si:ch1073-126c3.2 (Si:ch1073-126c3.2), Danio rerio

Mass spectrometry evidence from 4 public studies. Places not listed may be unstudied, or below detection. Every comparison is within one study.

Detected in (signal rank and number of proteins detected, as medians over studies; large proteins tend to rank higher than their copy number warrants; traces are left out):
- gastrointestinal tract [rank 800 of 1700 (1 study)]
- embryo [rank 2000 of 3800 (1 study)]
- atrium [rank 2400 of 5300 (1 study)]
- sperm [rank 3000 of 4700 (1 study)]
- ventricle [rank 3100 of 5000 (1 study)]